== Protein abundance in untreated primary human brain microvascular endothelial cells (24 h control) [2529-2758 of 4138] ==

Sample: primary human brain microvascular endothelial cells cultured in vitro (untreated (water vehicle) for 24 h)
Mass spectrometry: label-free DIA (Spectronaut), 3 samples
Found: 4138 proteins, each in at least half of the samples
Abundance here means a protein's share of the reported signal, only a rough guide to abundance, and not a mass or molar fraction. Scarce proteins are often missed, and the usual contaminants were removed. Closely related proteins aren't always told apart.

DST (Dystonin): 22 ppm; TBK1 (Serine/threonine-protein kinase TBK1): 22 ppm; CDK17 (Cyclin-dependent kinase 17): 22 ppm; M6PR (Cation-dependent mannose-6-phosphate receptor): 22 ppm; PPIC (Peptidyl-prolyl cis-trans isomerase C): 22 ppm; ACADSB (Short/branched chain specific acyl-CoA dehydrogenase, mitochondrial): 22 ppm; IGFBP4 (Insulin-like growth factor-binding protein 4): 22 ppm; SERPINB1 (Leukocyte elastase inhibitor): 22 ppm; PANK4 (4'-phosphopantetheine phosphatase): 22 ppm; TRA2A (Transformer-2 protein homolog alpha): 22 ppm.
RTF1 (RNA polymerase-associated protein RTF1 homolog): 22 ppm; NOC4L (Nucleolar complex protein 4 homolog): 22 ppm; ATP6V1C1 (V-type proton ATPase subunit C 1): 22 ppm; MKRN2 (E3 ubiquitin-protein ligase makorin-2): 22 ppm; LAMB2 (Laminin subunit beta-2): 22 ppm; TIMM9 (Mitochondrial import inner membrane translocase subunit Tim9): 22 ppm; RNF126 (E3 ubiquitin-protein ligase RNF126): 22 ppm; DAPK3 (Death-associated protein kinase 3): 22 ppm; IKBKB (Inhibitor of nuclear factor kappa-B kinase subunit beta): 22 ppm; STAT5A (Signal transducer and activator of transcription 5A): 22 ppm.
STXBP2 (Syntaxin-binding protein 2): 22 ppm; ANAPC1 (Anaphase-promoting complex subunit 1): 22 ppm; STIM1 (Stromal interaction molecule 1): 22 ppm; HSD17B11 (Estradiol 17-beta-dehydrogenase 11): 22 ppm; STX8 (Syntaxin-8): 22 ppm; SUPV3L1 (ATP-dependent RNA helicase SUPV3L1, mitochondrial): 22 ppm; RAB1B (Ras-related protein Rab-1B): 22 ppm; GNPDA2 (Glucosamine-6-phosphate deaminase 2): 22 ppm; MTMR6 (Phosphatidylinositol-3,5-bisphosphate 3-phosphatase MTMR6): 22 ppm; SCFD2 (Sec1 family domain-containing protein 2): 22 ppm.
WNK1 (Serine/threonine-protein kinase WNK1): 22 ppm; AIDA (Axin interactor, dorsalization-associated protein): 22 ppm; IDH3G (Isocitrate dehydrogenase [NAD] subunit gamma, mitochondrial): 22 ppm; HK2 (Hexokinase-2): 22 ppm; HTRA1 (Serine protease HTRA1): 22 ppm; UCK2 (Uridine-cytidine kinase 2): 22 ppm; ARIH1 (E3 ubiquitin-protein ligase ARIH1): 22 ppm; RP2 (Protein XRP2): 22 ppm; ALG2 (Alpha-1,3/1,6-mannosyltransferase ALG2): 22 ppm; MRPS26 (Small ribosomal subunit protein mS26): 21 ppm.
IAH1 (Isoamyl acetate-hydrolyzing esterase 1 homolog): 21 ppm; TOMM22 (Mitochondrial import receptor subunit TOM22 homolog): 21 ppm; DDX56 (Probable ATP-dependent RNA helicase DDX56): 21 ppm; TRNT1 (CCA tRNA nucleotidyltransferase 1, mitochondrial): 21 ppm; GTF2A2 (Transcription initiation factor IIA subunit 2): 21 ppm; AFAP1 (Actin filament-associated protein 1): 21 ppm; OPTN (Optineurin): 21 ppm; MGAT2 (Alpha-1,6-mannosyl-glycoprotein 2-beta-N-acetylglucosaminyltransferase): 21 ppm; CDH2 (Cadherin-2): 21 ppm; GOLGA2 (Golgin subfamily A member 2): 21 ppm.
NAGA (Alpha-N-acetylgalactosaminidase): 21 ppm; MTCH1 (Mitochondrial carrier homolog 1): 21 ppm; MIX23 (Protein MIX23): 21 ppm; STX4 (Syntaxin-4): 21 ppm; GTF2F2 (General transcription factor IIF subunit 2): 21 ppm; PPIL1 (Peptidyl-prolyl cis-trans isomerase-like 1): 21 ppm; COX20 (Cytochrome c oxidase assembly protein COX20, mitochondrial): 21 ppm; INPPL1 (Phosphatidylinositol 3,4,5-trisphosphate 5-phosphatase 2): 21 ppm; AP1S2 (AP-1 complex subunit sigma-2): 21 ppm; GAK (Cyclin-G-associated kinase): 21 ppm.
OSBPL9 (Oxysterol-binding protein-related protein 9): 21 ppm; VCPIP1 (Deubiquitinating protein VCPIP1): 21 ppm; SVIP (Small VCP/p97-interacting protein): 21 ppm; ZC3H14 (Zinc finger CCCH domain-containing protein 14): 21 ppm; CLPTM1L (Lipid scramblase CLPTM1L): 21 ppm; ACYP1 (Acylphosphatase-1): 21 ppm; NEMF (Ribosome quality control complex subunit NEMF): 21 ppm; AKR1C3 (Aldo-keto reductase family 1 member C3): 21 ppm; EML4 (Echinoderm microtubule-associated protein-like 4): 21 ppm; EDIL3 (EGF-like repeat and discoidin I-like domain-containing protein 3): 21 ppm.
ELP3 (Elongator complex protein 3): 21 ppm; ASPSCR1 (Tether containing UBX domain for GLUT4): 21 ppm; MRPL44 (Large ribosomal subunit protein mL44): 21 ppm; LIMCH1 (LIM and calponin homology domains-containing protein 1): 21 ppm; GOLM1 (Golgi membrane protein 1): 21 ppm; ISY1 (Pre-mRNA-splicing factor ISY1 homolog): 21 ppm; KIAA2013 (Uncharacterized protein KIAA2013): 21 ppm; TRIM22 (E3 ubiquitin-protein ligase TRIM22): 21 ppm; UBE3C (Ubiquitin-protein ligase E3C): 21 ppm; NDUFS4 (NADH dehydrogenase [ubiquinone] iron-sulfur protein 4, mitochondrial): 21 ppm.
POLR2H (DNA-directed RNA polymerases I, II, and III subunit RPABC3): 21 ppm; VAMP7 (Vesicle-associated membrane protein 7): 21 ppm; POFUT2 (GDP-fucose protein O-fucosyltransferase 2): 21 ppm; CDK11B (Cyclin-dependent kinase 11B): 21 ppm; VPS33B (Vacuolar protein sorting-associated protein 33B): 21 ppm; XXYLT1 (Xyloside xylosyltransferase 1): 20 ppm; LRRC57 (Leucine-rich repeat-containing protein 57): 20 ppm; THYN1 (Thymocyte nuclear protein 1): 20 ppm; CEMIP2 (Cell surface hyaluronidase CEMIP2): 20 ppm; SCO1 (Protein SCO1 homolog, mitochondrial): 20 ppm.
RABL6 (Rab-like protein 6): 20 ppm; PACS1 (Phosphofurin acidic cluster sorting protein 1): 20 ppm; UHRF2 (E3 ubiquitin-protein ligase UHRF2): 20 ppm; POLR1B (DNA-directed RNA polymerase I subunit RPA2): 20 ppm; THOC6 (THO complex subunit 6): 20 ppm; PLRG1 (Pleiotropic regulator 1): 20 ppm; CHMP4A (Charged multivesicular body protein 4a): 20 ppm; SDF4 (45 kDa calcium-binding protein): 20 ppm; EPHB2 (Ephrin type-B receptor 2): 20 ppm; KIF1B (Kinesin-like protein KIF1B): 20 ppm.
PAXX (Protein PAXX): 20 ppm; CCN1 (CCN family member 1): 20 ppm; CDK5 (Cyclin-dependent kinase 5): 20 ppm; EMC8 (ER membrane protein complex subunit 8): 20 ppm; DYNLT1 (Dynein light chain Tctex-type 1): 20 ppm; DCTN6 (Dynactin subunit 6): 20 ppm; SMTN (Smoothelin): 20 ppm; RABEP1 (Rab GTPase-binding effector protein 1): 20 ppm; ZW10 (Centromere/kinetochore protein zw10 homolog): 20 ppm; ATXN2 (Ataxin-2): 20 ppm.
FAM107B (Protein FAM107B): 20 ppm; SLC4A1AP (Kanadaptin): 20 ppm; IPO9 (Importin-9): 20 ppm; GSDMD (Gasdermin-D): 20 ppm; BAG2 (BAG family molecular chaperone regulator 2): 20 ppm; CCDC93 (Coiled-coil domain-containing protein 93): 20 ppm; SCYL1 (N-terminal kinase-like protein): 20 ppm; PURB (Transcriptional regulator protein Pur-beta): 20 ppm; DGLUCY (D-glutamate cyclase, mitochondrial): 20 ppm; NDUFAF2 (NADH dehydrogenase [ubiquinone] 1 alpha subcomplex assembly factor 2): 20 ppm.
MRPL4 (Large ribosomal subunit protein uL4m): 20 ppm; RAB27A (Ras-related protein Rab-27A): 20 ppm; COL4A1 (Collagen alpha-1(IV) chain): 20 ppm; LNPEP (Leucyl-cystinyl aminopeptidase): 20 ppm; PBK (Lymphokine-activated killer T-cell-originated protein kinase): 20 ppm; FKBP11 (Peptidyl-prolyl cis-trans isomerase FKBP11): 20 ppm; TOR1A (Torsin-1A): 20 ppm; SLC27A4 (Long-chain fatty acid transport protein 4): 20 ppm; IFT27 (Intraflagellar transport protein 27 homolog): 20 ppm; MOB2 (MOB kinase activator 2): 20 ppm.
OGT (UDP-N-acetylglucosamine--peptide N-acetylglucosaminyltransferase 110 kDa subunit): 20 ppm; PQBP1 (Polyglutamine-binding protein 1): 20 ppm; BRK1 (Protein BRICK1): 20 ppm; GADD45GIP1 (Large ribosomal subunit protein mL64): 20 ppm; SMAP (Small acidic protein): 20 ppm; ZC3H18 (Zinc finger CCCH domain-containing protein 18): 20 ppm; ATG7 (Ubiquitin-like modifier-activating enzyme ATG7): 20 ppm; SNX27 (Sorting nexin-27): 20 ppm; METTL1 (tRNA (guanine-N(7)-)-methyltransferase): 20 ppm; MFAP1 (Microfibrillar-associated protein 1): 20 ppm.
BIRC6 (Dual E2 ubiquitin-conjugating enzyme/E3 ubiquitin-protein ligase BIRC6): 20 ppm; HTATSF1 (17S U2 SnRNP complex component HTATSF1): 20 ppm; ERLEC1 (Endoplasmic reticulum lectin 1): 20 ppm; CWC15 (Spliceosome-associated protein CWC15 homolog): 20 ppm; ISG15 (Ubiquitin-like protein ISG15): 19 ppm; MIEN1 (Migration and invasion enhancer 1): 19 ppm; CUTA (Protein CutA): 19 ppm; RPGRIP1 (X-linked retinitis pigmentosa GTPase regulator-interacting protein 1): 19 ppm; HIP1 (Huntingtin-interacting protein 1): 19 ppm; PRPF38A (Pre-mRNA-splicing factor 38A): 19 ppm.
TBC1D5 (TBC1 domain family member 5): 19 ppm; CDK9 (Cyclin-dependent kinase 9): 19 ppm; DNAJC11 (DnaJ homolog subfamily C member 11): 19 ppm; CERS2 (Ceramide synthase 2): 19 ppm; SETD3 (Actin-histidine N-methyltransferase): 19 ppm; WDR82 (WD repeat-containing protein 82): 19 ppm; ORMDL2/ORMDL3/ORMDL1 (ORM1-like protein 2): 19 ppm; RRM2 (Ribonucleoside-diphosphate reductase subunit M2): 19 ppm; MRPL46 (Large ribosomal subunit protein mL46): 19 ppm; CHMP6 (Charged multivesicular body protein 6): 19 ppm.
EXOSC7 (Exosome complex component RRP42): 19 ppm; DPY30 (Protein dpy-30 homolog): 19 ppm; VPS26C (Vacuolar protein sorting-associated protein 26C): 19 ppm; PGGT1B (Geranylgeranyl transferase type-1 subunit beta): 19 ppm; PNKP (Bifunctional polynucleotide phosphatase/kinase): 19 ppm; LSM4 (U6 snRNA-associated Sm-like protein LSm4): 19 ppm; ACOT13 (Acyl-coenzyme A thioesterase 13): 19 ppm; BABAM2 (BRISC and BRCA1-A complex member 2): 19 ppm; TMEM106B (Transmembrane protein 106B): 19 ppm; ADPGK (ADP-dependent glucokinase): 19 ppm.
WDR5 (WD repeat-containing protein 5): 19 ppm; MRPL3 (Large ribosomal subunit protein uL3m): 19 ppm; NACC1 (Nucleus accumbens-associated protein 1): 19 ppm; PRPSAP1 (Phosphoribosyl pyrophosphate synthase-associated protein 1): 19 ppm; TRADD (Tumor necrosis factor receptor type 1-associated DEATH domain protein): 19 ppm; UBR7 (Putative E3 ubiquitin-protein ligase UBR7): 19 ppm; ACTR10 (Actin-related protein 10): 19 ppm; NOVA2 (RNA-binding protein Nova-2): 19 ppm; PIK3R4 (Phosphoinositide 3-kinase regulatory subunit 4): 19 ppm; SRPK1 (SRSF protein kinase 1): 19 ppm.
DDB2 (DNA damage-binding protein 2): 19 ppm; SYNE2 (Nesprin-2): 19 ppm; MICOS13 (MICOS complex subunit MIC13): 19 ppm; BDH2 (Dehydrogenase/reductase SDR family member 6): 19 ppm; IMP3 (U3 small nucleolar ribonucleoprotein protein IMP3): 19 ppm; MRPS17 (Small ribosomal subunit protein uS17m): 19 ppm; VPS36 (Vacuolar protein-sorting-associated protein 36): 19 ppm; PCK2 (Phosphoenolpyruvate carboxykinase [GTP], mitochondrial): 19 ppm; CHD2 (Chromodomain-helicase-DNA-binding protein 2): 19 ppm; TMA7 (Translation machinery-associated protein 7): 19 ppm.
RAB33B (Ras-related protein Rab-33B): 19 ppm; ZC3HC1 (Zinc finger C3HC-type protein 1): 19 ppm; SLC35A4 (SLC35A4 upstream open reading frame protein): 19 ppm; POLE3 (DNA polymerase epsilon subunit 3): 19 ppm; PLAUR (Urokinase plasminogen activator surface receptor): 19 ppm; CNRIP1 (CB1 cannabinoid receptor-interacting protein 1): 19 ppm; OTUD6B (Deubiquitinase OTUD6B): 19 ppm; CLCC1 (Chloride channel CLIC-like protein 1): 18 ppm; MON2 (Protein MON2 homolog): 18 ppm; ABR (Active breakpoint cluster region-related protein): 18 ppm.
ALDH1A3 (Retinaldehyde dehydrogenase 3): 18 ppm; LARP4B (La-related protein 4B): 18 ppm; NOP16 (Nucleolar protein 16): 18 ppm; MGLL (Monoglyceride lipase): 18 ppm; RETSAT (All-trans-retinol 13,14-reductase): 18 ppm; UFSP2 (Ufm1-specific protease 2): 18 ppm; PTBP3 (Polypyrimidine tract-binding protein 3): 18 ppm; RPA2 (Replication protein A 32 kDa subunit): 18 ppm; E2F4 (Transcription factor E2F4): 18 ppm; BMS1 (Ribosome biogenesis protein BMS1 homolog): 18 ppm.
PIP4K2C (Phosphatidylinositol 5-phosphate 4-kinase type-2 gamma): 18 ppm, seen in 2 of 3; CDH13 (Cadherin-13): 18 ppm; SCD5 (Stearoyl-CoA desaturase 5): 18 ppm; EMC3 (ER membrane protein complex subunit 3): 18 ppm; PIGS (GPI-anchor transamidase component PIGS): 18 ppm; IPO8 (Importin-8): 18 ppm, seen in 2 of 3; TEX10 (Testis-expressed protein 10): 18 ppm; RNPS1 (RNA-binding protein with serine-rich domain 1): 18 ppm; NPM3 (Nucleoplasmin-3): 18 ppm; UBE4B (Ubiquitin conjugation factor E4 B): 18 ppm.
PPP1R8 (Nuclear inhibitor of protein phosphatase 1): 18 ppm; FNTB (Protein farnesyltransferase subunit beta): 18 ppm; CD99 (CD99 antigen): 18 ppm; RANBP6 (Ran-binding protein 6): 18 ppm; DOHH (Deoxyhypusine hydroxylase): 18 ppm; LSM14A (Protein LSM14 homolog A): 18 ppm; PDHX (Pyruvate dehydrogenase protein X component, mitochondrial): 18 ppm; BIN3 (Bridging integrator 3): 18 ppm; AKT1 (RAC-alpha serine/threonine-protein kinase): 18 ppm; PPP2R1B (Serine/threonine-protein phosphatase 2A 65 kDa regulatory subunit A beta isoform): 18 ppm.